## COL10A1 Collagen alpha-1(X) chain in Homo sapiens [Q03692]

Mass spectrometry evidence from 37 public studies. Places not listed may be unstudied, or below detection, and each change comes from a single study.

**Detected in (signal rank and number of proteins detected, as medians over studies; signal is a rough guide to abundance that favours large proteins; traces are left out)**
• gastric tumor stroma; rank 130 of 1500 (1 study)
• meninges; rank 200 of 3100 (1 study)
• cartilage; rank 170 of 620 (1 study)
• pancreatic tumor stroma; rank 360 of 1900 (1 study)
• fibroblastic foci; rank 440 of 2700 (1 study)
• thoracic aorta; rank 720 of 6800 (1 study)
• exocrine pancreas parenchyma; rank 710 of 5900 (1 study)
• articular cartilage; rank 630 of 3800 (2 studies, 360 to 910)
• blood serum; rank 420 of 1300 (1 study)
• pancreatic stroma; rank 900 of 5300 (1 study)
• pancreatic tumor; rank 1400 of 7600 (3 studies, 1300 to 4700)
• olfactory mucosa; rank 930 of 3300 (1 study)
• gastric tumor tissue immune cells; rank 650 of 1600 (1 study)
• carotid atherosclerotic plaque; rank 1100 of 4400 (1 study)
• lung tumor; rank 1500 of 6800 (2 studies, 950 to 2100)
• IMR-90 cells; rank 2100 of 7500 (1 study)
• skull; rank 1700 of 4200 (2 studies, 920 to 2400)
• heart; rank 1800 of 4300 (2 studies, 780 to 2700)
• iPSC-derived macrophages; rank 2800 of 9100 (1 study)
• cardiac organoids; rank 1900 of 3900 (1 study)
• ovarian carcinoma; rank 2300 of 4400 (1 study)
• small airway; rank 1800 of 2600 (1 study)
• liver metastasis; rank 3200 of 7000 (1 study)
• bile duct; rank 2600 of 4600 (1 study)
• articular chondrocytes; rank 3400 of 7200 (1 study)
• CD4+CCR6+ T cells; rank 3100 of 5000 (1 study)
• liver; rank 3000 of 4600 (1 study)
• lung; rank 5500 of 8800 (1 study)
• colorectal tumor; rank 6900 of 10000 (1 study)

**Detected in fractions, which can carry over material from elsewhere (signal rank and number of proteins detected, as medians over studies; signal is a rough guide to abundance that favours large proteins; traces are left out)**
• mesenchymal stromal cells, extracellular vesicles; rank 250 of 2200 (1 study)

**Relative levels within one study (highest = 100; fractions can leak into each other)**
• gastric tumor stroma 100, gastric tumor tissue immune cells 14

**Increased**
• culture medium of human articular cartilage explants | inflammatory cytokines (TNF-alpha, IL-6, sIL-6R) vs untreated | 6.7-fold (n=3, technical repeats)
• human ReNcell neural stem cells differentiated into neurons | day 3 vs day 0 of neuronal induction, 2D culture | 1.5-fold (n=2)
• human ReNcell neural stem cells differentiated into neurons | day 8 vs day 0 of neuronal induction, 2D culture | 4.5-fold (n=2)
• human ReNcell neural stem cells differentiated into neurons | day 18 vs day 0 of neuronal induction, 2D culture | 8-fold (n=2)
• human ReNcell neural stem cells differentiated into neurons | day 8 vs day 0 of neuronal induction, 3D culture | 3.1-fold (n=2)

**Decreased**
• microdissected parenchymal regions of pancreas from pancreatic ductal adenocarcinoma patients | neoplastic parenchyma vs histologically healthy acinar parenchyma | 12-fold (n=9)
• proliferative early-passage human IMR90 lung fibroblasts | Inflachromene (5 days) vs untreated | 4.6-fold (n=3)
• proliferative early-passage human IMR90 lung fibroblasts | serum starvation (0.01% FBS, 1 day) vs complete medium | 3.6-fold (n=3)
• human induced pluripotent stem cells 201B7 vs human dermal fibroblasts HDF1388 in culture | iPSC 201B7 vs parental dermal fibroblasts | quantified only in Fibroblasts (n=3)
• human iPSC-derived microglia-like cells | 1000 nM PTN vs untreated | 2.1-fold (n=4)
• early-stage non-small cell lung cancer tumours | large cell carcinoma vs adenocarcinoma | 1.7-fold (n=22)
• early-stage non-small cell lung cancer tumours | large cell neuroendocrine carcinoma vs adenocarcinoma | 2-fold (n=10)

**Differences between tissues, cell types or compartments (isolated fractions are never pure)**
• Homo sapiens | cultured fibroblasts vs cultured keratinocytes | quantified only in fibroblasts (n=5)
• Homo sapiens | tumor cell compartment vs stroma compartment, primary tumor | 7.4-fold lower (n=12)